# Mouse heart proteome seven days after transverse aortic constriction versus sham surgery

Transverse aortic constriction (TAC) narrows the aortic arch with a suture so that the left ventricle must pump against raised pressure, a standard mouse model of pressure-overload hypertrophy and heart failure. Whole hearts from TAC mice were compared with hearts from sham-operated mice, which had the same surgery without the constriction, seven days after the operation.

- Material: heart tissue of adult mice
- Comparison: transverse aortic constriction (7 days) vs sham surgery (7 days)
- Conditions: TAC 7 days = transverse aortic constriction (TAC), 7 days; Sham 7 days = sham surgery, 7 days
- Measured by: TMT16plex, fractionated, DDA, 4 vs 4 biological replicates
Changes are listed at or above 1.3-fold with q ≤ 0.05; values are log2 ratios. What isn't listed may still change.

Of 4208 proteins compared, 33 were higher and 3 lower in “TAC 7 days” than in “Sham 7 days”.

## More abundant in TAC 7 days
{"gene": "Myh7", "log2_ratio": "+1.7"}
{"gene": "Nppa", "log2_ratio": "+1.5"}
{"gene": "Xirp2", "log2_ratio": "+1.4"}
{"gene": "Ccn2", "log2_ratio": "+1.2"}
{"gene": "Fhl1", "log2_ratio": "+1.2"}
{"gene": "Ankrd1", "log2_ratio": "+1.1"}
{"gene": "Nrap", "log2_ratio": "+1.1"}
{"gene": "Myl1", "log2_ratio": "+1.1"}
{"gene": "Xirp1", "log2_ratio": "+1.1"}
{"gene": "Abra", "log2_ratio": "+1.0"}
{"gene": "Ifi204", "log2_ratio": "+1.0"}
{"gene": "Mcm3", "log2_ratio": "+0.9"}
{"gene": "Gpx7", "log2_ratio": "+0.9"}
{"gene": "Tubb6", "log2_ratio": "+0.9"}
{"gene": "Apcs", "log2_ratio": "+0.9"}
{"gene": "E0CYV9", "log2_ratio": "+0.8"}
{"gene": "Capg", "log2_ratio": "+0.8"}
{"gene": "Sptlc2", "log2_ratio": "+0.8"}
{"gene": "Usp13", "log2_ratio": "+0.7"}
{"gene": "Nes", "log2_ratio": "+0.7"}
{"gene": "Golim4", "log2_ratio": "+0.7"}
{"gene": "Hprt1", "log2_ratio": "+0.7"}
{"gene": "Fga", "log2_ratio": "+0.7"}
{"gene": "Klhl31", "log2_ratio": "+0.7"}
{"gene": "Larp1", "log2_ratio": "+0.7"}
{"gene": "Itih3", "log2_ratio": "+0.6"}
{"gene": "Galnt2", "log2_ratio": "+0.6"}
{"gene": "Dnajb4", "log2_ratio": "+0.6"}
{"gene": "Fgg", "log2_ratio": "+0.6"}
{"gene": "Rps15", "log2_ratio": "+0.6"}
{"gene": "Rpl31", "log2_ratio": "+0.5"}
{"gene": "Sorbs2", "log2_ratio": "+0.5"}
{"gene": "Shroom3", "log2_ratio": "+0.5"}

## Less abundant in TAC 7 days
{"symbol": "Art3", "log2_ratio": -0.6}
{"symbol": "Atp5pd", "log2_ratio": -0.4}
{"symbol": "Vldlr", "log2_ratio": -0.4}

The increases read like the known fetal and stress gene program of the hypertrophic heart: beta-myosin heavy chain (Myh7), atrial natriuretic peptide (Nppa), Ankrd1, Fhl1 and the Xin repeat proteins Xirp1 and Xirp2, together with the profibrotic CCN2 and proliferation markers such as MCM3 that point to dividing non-muscle cells. Fibrinogen chains, serum amyloid P and inter-alpha-trypsin inhibitor are plasma proteins and may reflect an ongoing acute-phase response or blood in the tissue.